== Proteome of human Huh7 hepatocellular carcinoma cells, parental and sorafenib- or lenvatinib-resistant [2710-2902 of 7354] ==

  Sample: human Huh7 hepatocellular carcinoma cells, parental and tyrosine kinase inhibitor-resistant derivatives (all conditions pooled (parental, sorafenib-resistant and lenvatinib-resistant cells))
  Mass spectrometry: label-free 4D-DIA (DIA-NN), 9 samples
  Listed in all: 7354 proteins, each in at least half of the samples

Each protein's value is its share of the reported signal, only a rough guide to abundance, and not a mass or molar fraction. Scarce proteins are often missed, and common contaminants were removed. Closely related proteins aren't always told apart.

{"Rank": 2710, "Gene name": "ADSL", "Accession": "P30566", "Abundance (ppm)": 67}
{"Rank": 2711, "Gene name": "H6PD", "Accession": "O95479", "Abundance (ppm)": 67}
{"Rank": 2712, "Gene name": "SELENOS", "Accession": "Q9BQE4", "Abundance (ppm)": 67}
{"Rank": 2713, "Gene name": "NCBP3", "Accession": "Q53F19", "Abundance (ppm)": 67}
{"Rank": 2714, "Gene name": "SLC1A4", "Accession": "P43007", "Abundance (ppm)": 67}
{"Rank": 2715, "Gene name": "LMAN2L", "Accession": "Q9H0V9", "Abundance (ppm)": 67}
{"Rank": 2716, "Gene name": "LRWD1", "Accession": "Q9UFC0", "Abundance (ppm)": 67}
{"Rank": 2717, "Gene name": "SUGP1", "Accession": "Q8IWZ8", "Abundance (ppm)": 67}
{"Rank": 2718, "Gene name": "DYNLRB1", "Accession": "Q9NP97", "Abundance (ppm)": 67}
{"Rank": 2719, "Gene name": "UBAP2L", "Accession": "Q14157", "Abundance (ppm)": 67}
{"Rank": 2720, "Gene name": "TMEM209", "Accession": "Q96SK2", "Abundance (ppm)": 67}
{"Rank": 2721, "Gene name": "PPP1R12A", "Accession": "O14974", "Abundance (ppm)": 67}
{"Rank": 2722, "Gene name": "PEF1", "Accession": "Q9UBV8", "Abundance (ppm)": 67}
{"Rank": 2723, "Gene name": "WARS1", "Accession": "P23381", "Abundance (ppm)": 67}
{"Rank": 2724, "Gene name": "TNPO1", "Accession": "Q92973", "Abundance (ppm)": 67}
{"Rank": 2725, "Gene name": "CA2", "Accession": "P00918", "Abundance (ppm)": 67}
{"Rank": 2726, "Gene name": "PDAP1", "Accession": "Q13442", "Abundance (ppm)": 67}
{"Rank": 2727, "Gene name": "ZC3H15", "Accession": "Q8WU90", "Abundance (ppm)": 67}
{"Rank": 2728, "Gene name": "GSTM3", "Accession": "P21266", "Abundance (ppm)": 67}
{"Rank": 2729, "Gene name": "CREB1", "Accession": "P16220", "Abundance (ppm)": 67}
{"Rank": 2730, "Gene name": "POLE3", "Accession": "Q9NRF9", "Abundance (ppm)": 67}
{"Rank": 2731, "Gene name": "RPS19BP1", "Accession": "Q86WX3", "Abundance (ppm)": 66}
{"Rank": 2732, "Gene name": "STK39", "Accession": "Q9UEW8", "Abundance (ppm)": 66}
{"Rank": 2733, "Gene name": "ZDHHC20", "Accession": "Q5W0Z9", "Abundance (ppm)": 66}
{"Rank": 2734, "Gene name": "SURF6", "Accession": "O75683", "Abundance (ppm)": 66}
{"Rank": 2735, "Gene name": "SDAD1", "Accession": "Q9NVU7", "Abundance (ppm)": 66}
{"Rank": 2736, "Gene name": "TRIM44", "Accession": "Q96DX7", "Abundance (ppm)": 66}
{"Rank": 2737, "Gene name": "THOC7", "Accession": "Q6I9Y2", "Abundance (ppm)": 66}
{"Rank": 2738, "Gene name": "CUX1", "Accession": "Q13948", "Abundance (ppm)": 66}
{"Rank": 2739, "Gene name": "KPNA3", "Accession": "O00505", "Abundance (ppm)": 66}
{"Rank": 2740, "Gene name": "BYSL", "Accession": "Q13895", "Abundance (ppm)": 66}
{"Rank": 2741, "Gene name": "MRPS34", "Accession": "P82930", "Abundance (ppm)": 66}
{"Rank": 2742, "Gene name": "SNRNP27", "Accession": "Q8WVK2", "Abundance (ppm)": 66}
{"Rank": 2743, "Gene name": "TFIP11", "Accession": "Q9UBB9", "Abundance (ppm)": 66}
{"Rank": 2744, "Gene name": "ME1", "Accession": "P48163", "Abundance (ppm)": 66}
{"Rank": 2745, "Gene name": "KIF22", "Accession": "Q14807", "Abundance (ppm)": 66}
{"Rank": 2746, "Gene name": "TCAF1", "Accession": "Q9Y4C2", "Abundance (ppm)": 66}
{"Rank": 2747, "Gene name": "NPC1", "Accession": "O15118", "Abundance (ppm)": 66}
{"Rank": 2748, "Gene name": "SLC30A10", "Accession": "Q6XR72", "Abundance (ppm)": 66}
{"Rank": 2749, "Gene name": "SYNPO", "Accession": "Q8N3V7", "Abundance (ppm)": 66}
{"Rank": 2750, "Gene name": "RCE1", "Accession": "Q9Y256", "Abundance (ppm)": 66}
{"Rank": 2751, "Gene name": "GLA", "Accession": "P06280", "Abundance (ppm)": 66}
{"Rank": 2752, "Gene name": "KIF13B", "Accession": "Q9NQT8", "Abundance (ppm)": 66}
{"Rank": 2753, "Gene name": "NDUFB7", "Accession": "P17568", "Abundance (ppm)": 66}
{"Rank": 2754, "Gene name": "PPID", "Accession": "Q08752", "Abundance (ppm)": 66}
{"Rank": 2755, "Gene name": "ALG9", "Accession": "Q9H6U8", "Abundance (ppm)": 66}
{"Rank": 2756, "Gene name": "ENY2", "Accession": "Q9NPA8", "Abundance (ppm)": 66}
{"Rank": 2757, "Gene name": "ATP6AP2", "Accession": "O75787", "Abundance (ppm)": 66}
{"Rank": 2758, "Gene name": "CANT1", "Accession": "Q8WVQ1", "Abundance (ppm)": 65}
{"Rank": 2759, "Gene name": "CIAO1", "Accession": "O76071", "Abundance (ppm)": 65}
{"Rank": 2760, "Gene name": "NHLRC3", "Accession": "Q5JS37", "Abundance (ppm)": 65}
{"Rank": 2761, "Gene name": "ACAT2", "Accession": "Q9BWD1", "Abundance (ppm)": 65}
{"Rank": 2762, "Gene name": "SDHAF4", "Accession": "Q5VUM1", "Abundance (ppm)": 65}
{"Rank": 2763, "Gene name": "KIF20A", "Accession": "O95235", "Abundance (ppm)": 65}
{"Rank": 2764, "Gene name": "TMPPE", "Accession": "Q6ZT21", "Abundance (ppm)": 65}
{"Rank": 2765, "Gene name": "STAM", "Accession": "Q92783", "Abundance (ppm)": 65}
{"Rank": 2766, "Gene name": "HIRA", "Accession": "P54198", "Abundance (ppm)": 65}
{"Rank": 2767, "Gene name": "CHMP1A", "Accession": "Q9HD42", "Abundance (ppm)": 65}
{"Rank": 2768, "Gene name": "TMEM245", "Accession": "Q9H330", "Abundance (ppm)": 65}
{"Rank": 2769, "Gene name": "CLN6", "Accession": "Q9NWW5", "Abundance (ppm)": 65}
{"Rank": 2770, "Gene name": "ATF2", "Accession": "P15336", "Abundance (ppm)": 65}
{"Rank": 2771, "Gene name": "PAFAH1B3", "Accession": "Q15102", "Abundance (ppm)": 65}
{"Rank": 2772, "Gene name": "GCN1", "Accession": "Q92616", "Abundance (ppm)": 65}
{"Rank": 2773, "Gene name": "PMVK", "Accession": "Q15126", "Abundance (ppm)": 65}
{"Rank": 2774, "Gene name": "CENPC", "Accession": "Q03188", "Abundance (ppm)": 65}
{"Rank": 2775, "Gene name": "KIDINS220", "Accession": "Q9ULH0", "Abundance (ppm)": 65}
{"Rank": 2776, "Gene name": "FDXR", "Accession": "P22570", "Abundance (ppm)": 65}
{"Rank": 2777, "Gene name": "CDH17", "Accession": "Q12864", "Abundance (ppm)": 65}
{"Rank": 2778, "Gene name": "ADGRL2", "Accession": "O95490", "Abundance (ppm)": 65}
{"Rank": 2779, "Gene name": "SMC4", "Accession": "Q9NTJ3", "Abundance (ppm)": 65}
{"Rank": 2780, "Gene name": "RANBP6", "Accession": "O60518", "Abundance (ppm)": 65}
{"Rank": 2781, "Gene name": "IGF2", "Accession": "P01344", "Abundance (ppm)": 65}
{"Rank": 2782, "Gene name": "TFB1M", "Accession": "Q8WVM0", "Abundance (ppm)": 65}
{"Rank": 2783, "Gene name": "BET1", "Accession": "O15155", "Abundance (ppm)": 65}
{"Rank": 2784, "Gene name": "PFAS", "Accession": "O15067", "Abundance (ppm)": 65}
{"Rank": 2785, "Gene name": "PTPRK", "Accession": "Q15262", "Abundance (ppm)": 65}
{"Rank": 2786, "Gene name": "PON1", "Accession": "P27169", "Abundance (ppm)": 65}
{"Rank": 2787, "Gene name": "PHF14", "Accession": "O94880", "Abundance (ppm)": 64}
{"Rank": 2788, "Gene name": "LGALS3BP", "Accession": "Q08380", "Abundance (ppm)": 64}
{"Rank": 2789, "Gene name": "HSD17B7", "Accession": "P56937", "Abundance (ppm)": 64}
{"Rank": 2790, "Gene name": "INO80C", "Accession": "Q6PI98", "Abundance (ppm)": 64}
{"Rank": 2791, "Gene name": "DNAJC1", "Accession": "Q96KC8", "Abundance (ppm)": 64}
{"Rank": 2792, "Gene name": "EHMT1", "Accession": "Q9H9B1", "Abundance (ppm)": 64}
{"Rank": 2793, "Gene name": "NNMT", "Accession": "P40261", "Abundance (ppm)": 64}
{"Rank": 2794, "Gene name": "DHX8", "Accession": "Q14562", "Abundance (ppm)": 64}
{"Rank": 2795, "Gene name": "QPRT", "Accession": "Q15274", "Abundance (ppm)": 64}
{"Rank": 2796, "Gene name": "TOR2A", "Accession": "Q5JU69", "Abundance (ppm)": 64}
{"Rank": 2797, "Gene name": "ARPC3", "Accession": "O15145", "Abundance (ppm)": 64}
{"Rank": 2798, "Gene name": "GTPBP8", "Accession": "Q8N3Z3", "Abundance (ppm)": 64}
{"Rank": 2799, "Gene name": "STEEP1", "Accession": "Q9H5V9", "Abundance (ppm)": 64}
{"Rank": 2800, "Gene name": "GTF2F1", "Accession": "P35269", "Abundance (ppm)": 64}
{"Rank": 2801, "Gene name": "VPS45", "Accession": "Q9NRW7", "Abundance (ppm)": 64}
{"Rank": 2802, "Gene name": "XPC", "Accession": "Q01831", "Abundance (ppm)": 64}
{"Rank": 2803, "Gene name": "LNPEP", "Accession": "Q9UIQ6", "Abundance (ppm)": 64}
{"Rank": 2804, "Gene name": "PRMT5", "Accession": "O14744", "Abundance (ppm)": 64}
{"Rank": 2805, "Gene name": "MAGED2", "Accession": "Q9UNF1", "Abundance (ppm)": 64}
{"Rank": 2806, "Gene name": "LAMTOR4", "Accession": "Q0VGL1", "Abundance (ppm)": 64}
{"Rank": 2807, "Gene name": "RPRD2", "Accession": "Q5VT52", "Abundance (ppm)": 64}
{"Rank": 2808, "Gene name": "CHD1", "Accession": "O14646", "Abundance (ppm)": 64}
{"Rank": 2809, "Gene name": "FCF1", "Accession": "Q9Y324", "Abundance (ppm)": 64}
{"Rank": 2810, "Gene name": "NGDN", "Accession": "Q8NEJ9", "Abundance (ppm)": 64}
{"Rank": 2811, "Gene name": "TGOLN2", "Accession": "O43493", "Abundance (ppm)": 64}
{"Rank": 2812, "Gene name": "DPP7", "Accession": "Q9UHL4", "Abundance (ppm)": 64}
{"Rank": 2813, "Gene name": "NFIC", "Accession": "P08651", "Abundance (ppm)": 64}
{"Rank": 2814, "Gene name": "PFDN6", "Accession": "O15212", "Abundance (ppm)": 64}
{"Rank": 2815, "Gene name": "OXSM", "Accession": "Q9NWU1", "Abundance (ppm)": 64}
{"Rank": 2816, "Gene name": "PLAAT3", "Accession": "P53816", "Abundance (ppm)": 64}
{"Rank": 2817, "Gene name": "RIF1", "Accession": "Q5UIP0", "Abundance (ppm)": 64}
{"Rank": 2818, "Gene name": "NAA15", "Accession": "Q9BXJ9", "Abundance (ppm)": 64}
{"Rank": 2819, "Gene name": "SMNDC1", "Accession": "O75940", "Abundance (ppm)": 64}
{"Rank": 2820, "Gene name": "TMEM41A", "Accession": "Q96HV5", "Abundance (ppm)": 64}
{"Rank": 2821, "Gene name": "GBF1", "Accession": "Q92538", "Abundance (ppm)": 64}
{"Rank": 2822, "Gene name": "CD59", "Accession": "P13987", "Abundance (ppm)": 64}
{"Rank": 2823, "Gene name": "NDUFAF5", "Accession": "Q5TEU4", "Abundance (ppm)": 63}
{"Rank": 2824, "Gene name": "NAA10", "Accession": "P41227", "Abundance (ppm)": 63}
{"Rank": 2825, "Gene name": "COX11", "Accession": "Q9Y6N1", "Abundance (ppm)": 63}
{"Rank": 2826, "Gene name": "ZNF281", "Accession": "Q9Y2X9", "Abundance (ppm)": 63}
{"Rank": 2827, "Gene name": "AKR1C2", "Accession": "P52895", "Abundance (ppm)": 63}
{"Rank": 2828, "Gene name": "DNAJC16", "Accession": "Q9Y2G8", "Abundance (ppm)": 63}
{"Rank": 2829, "Gene name": "DNAJC9", "Accession": "Q8WXX5", "Abundance (ppm)": 63}
{"Rank": 2830, "Gene name": "NLRP5", "Accession": "P59047", "Abundance (ppm)": 63}
{"Rank": 2831, "Gene name": "SEH1L", "Accession": "Q96EE3", "Abundance (ppm)": 63}
{"Rank": 2832, "Gene name": "TNFRSF12A", "Accession": "Q9NP84", "Abundance (ppm)": 63}
{"Rank": 2833, "Gene name": "CCDC12", "Accession": "Q8WUD4", "Abundance (ppm)": 63}
{"Rank": 2834, "Gene name": "RAB23", "Accession": "Q9ULC3", "Abundance (ppm)": 63}
{"Rank": 2835, "Gene name": "TGFBI", "Accession": "Q15582", "Abundance (ppm)": 63}
{"Rank": 2836, "Gene name": "PPM1G", "Accession": "O15355", "Abundance (ppm)": 63}
{"Rank": 2837, "Gene name": "UBE4A", "Accession": "Q14139", "Abundance (ppm)": 63}
{"Rank": 2838, "Gene name": "PPFIBP1", "Accession": "Q86W92", "Abundance (ppm)": 63}
{"Rank": 2839, "Gene name": "ABCB10", "Accession": "Q9NRK6", "Abundance (ppm)": 63}
{"Rank": 2840, "Gene name": "MVD", "Accession": "P53602", "Abundance (ppm)": 63}
{"Rank": 2841, "Gene name": "PRKRA", "Accession": "O75569", "Abundance (ppm)": 63}
{"Rank": 2842, "Gene name": "NPEPPS", "Accession": "P55786", "Abundance (ppm)": 63}
{"Rank": 2843, "Gene name": "ABHD2", "Accession": "P08910", "Abundance (ppm)": 63}
{"Rank": 2844, "Gene name": "AKAP9", "Accession": "Q99996", "Abundance (ppm)": 63}
{"Rank": 2845, "Gene name": "GTF3C1", "Accession": "Q12789", "Abundance (ppm)": 63}
{"Rank": 2846, "Gene name": "SLC4A7", "Accession": "C9JRP1", "Abundance (ppm)": 63}
{"Rank": 2847, "Gene name": "SURF1", "Accession": "Q15526", "Abundance (ppm)": 63}
{"Rank": 2848, "Gene name": "KDSR", "Accession": "Q06136", "Abundance (ppm)": 63}
{"Rank": 2849, "Gene name": "MAN1A2", "Accession": "O60476", "Abundance (ppm)": 63}
{"Rank": 2850, "Gene name": "TLE1", "Accession": "Q04724", "Abundance (ppm)": 62}
{"Rank": 2851, "Gene name": "ARFIP1", "Accession": "P53367", "Abundance (ppm)": 62}
{"Rank": 2852, "Gene name": "MTIF2", "Accession": "P46199", "Abundance (ppm)": 62}
{"Rank": 2853, "Gene name": "DOCK7", "Accession": "Q96N67", "Abundance (ppm)": 62}
{"Rank": 2854, "Gene name": "GBP1", "Accession": "P32455", "Abundance (ppm)": 62}
{"Rank": 2855, "Gene name": "LUC7L", "Accession": "Q9NQ29", "Abundance (ppm)": 62}
{"Rank": 2856, "Gene name": "CLDN1", "Accession": "O95832", "Abundance (ppm)": 62}
{"Rank": 2857, "Gene name": "TXLNA", "Accession": "P40222", "Abundance (ppm)": 62}
{"Rank": 2858, "Gene name": "EPS8L3", "Accession": "Q8TE67", "Abundance (ppm)": 62}
{"Rank": 2859, "Gene name": "HGD", "Accession": "Q93099", "Abundance (ppm)": 62}
{"Rank": 2860, "Gene name": "AKR1A1", "Accession": "P14550", "Abundance (ppm)": 62}
{"Rank": 2861, "Gene name": "GYS1", "Accession": "P13807", "Abundance (ppm)": 62}
{"Rank": 2862, "Gene name": "LYPLA2", "Accession": "O95372", "Abundance (ppm)": 62}
{"Rank": 2863, "Gene name": "PRRC2A", "Accession": "P48634", "Abundance (ppm)": 62}
{"Rank": 2864, "Gene name": "FURIN", "Accession": "P09958", "Abundance (ppm)": 62}
{"Rank": 2865, "Gene name": "THBS1", "Accession": "P07996", "Abundance (ppm)": 62}
{"Rank": 2866, "Gene name": "ABCC2", "Accession": "Q92887", "Abundance (ppm)": 62}
{"Rank": 2867, "Gene name": "TRAPPC3", "Accession": "O43617", "Abundance (ppm)": 62}
{"Rank": 2868, "Gene name": "MRPL34", "Accession": "Q9BQ48", "Abundance (ppm)": 62}
{"Rank": 2869, "Gene name": "TMEM256", "Accession": "Q8N2U0", "Abundance (ppm)": 62}
{"Rank": 2870, "Gene name": "ANKS4B", "Accession": "Q8N8V4", "Abundance (ppm)": 62}
{"Rank": 2871, "Gene name": "CCPG1", "Accession": "Q9ULG6", "Abundance (ppm)": 62}
{"Rank": 2872, "Gene name": "POLR2L", "Accession": "P62875", "Abundance (ppm)": 62}
{"Rank": 2873, "Gene name": "CRKL", "Accession": "P46109", "Abundance (ppm)": 62}
{"Rank": 2874, "Gene name": "DOLPP1", "Accession": "Q86YN1", "Abundance (ppm)": 62}
{"Rank": 2875, "Gene name": "TSG101", "Accession": "Q99816", "Abundance (ppm)": 62}
{"Rank": 2876, "Gene name": "IL13RA1", "Accession": "P78552", "Abundance (ppm)": 62}
{"Rank": 2877, "Gene name": "GLRX5", "Accession": "Q86SX6", "Abundance (ppm)": 62}
{"Rank": 2878, "Gene name": "SCAF1", "Accession": "Q9H7N4", "Abundance (ppm)": 62}
{"Rank": 2879, "Gene name": "PLEKHB2", "Accession": "A0A0A0MSE9", "Abundance (ppm)": 62}
{"Rank": 2880, "Gene name": "PGLS", "Accession": "O95336", "Abundance (ppm)": 62}
{"Rank": 2881, "Gene name": "SLC6A6", "Accession": "P31641", "Abundance (ppm)": 62}
{"Rank": 2882, "Gene name": "GTPBP3", "Accession": "Q969Y2", "Abundance (ppm)": 62}
{"Rank": 2883, "Gene name": "INTS11", "Accession": "Q5TA45", "Abundance (ppm)": 61}
{"Rank": 2884, "Gene name": "KIF2C", "Accession": "Q99661", "Abundance (ppm)": 61}
{"Rank": 2885, "Gene name": "GLOD4", "Accession": "Q9HC38", "Abundance (ppm)": 61}
{"Rank": 2886, "Gene name": "PFDN1", "Accession": "O60925", "Abundance (ppm)": 61}
{"Rank": 2887, "Gene name": "MGST3", "Accession": "O14880", "Abundance (ppm)": 61}
{"Rank": 2888, "Gene name": "UTP6", "Accession": "Q9NYH9", "Abundance (ppm)": 61}
{"Rank": 2889, "Gene name": "SH3BGRL2", "Accession": "Q9UJC5", "Abundance (ppm)": 61}
{"Rank": 2890, "Gene name": "PLCXD1", "Accession": "Q9NUJ7", "Abundance (ppm)": 61}
{"Rank": 2891, "Gene name": "PPP2R2A", "Accession": "P63151", "Abundance (ppm)": 61}
{"Rank": 2892, "Gene name": "NUDT5", "Accession": "Q9UKK9", "Abundance (ppm)": 61}
{"Rank": 2893, "Gene name": "RRP36", "Accession": "Q96EU6", "Abundance (ppm)": 61}
{"Rank": 2894, "Gene name": "GFER", "Accession": "P55789", "Abundance (ppm)": 61}
{"Rank": 2895, "Gene name": "EIF2A", "Accession": "Q9BY44", "Abundance (ppm)": 61}
{"Rank": 2896, "Gene name": "PAWR", "Accession": "Q96IZ0", "Abundance (ppm)": 61}
{"Rank": 2897, "Gene name": "GNG5", "Accession": "P63218", "Abundance (ppm)": 61}
{"Rank": 2898, "Gene name": "GMPPB", "Accession": "Q9Y5P6", "Abundance (ppm)": 61}
{"Rank": 2899, "Gene name": "TRIM24", "Accession": "O15164", "Abundance (ppm)": 61}
{"Rank": 2900, "Gene name": "NOP10", "Accession": "Q9NPE3", "Abundance (ppm)": 61}
{"Rank": 2901, "Gene name": "GPR108", "Accession": "Q9NPR9", "Abundance (ppm)": 61}
{"Rank": 2902, "Gene name": "ANTXR2", "Accession": "P58335", "Abundance (ppm)": 61}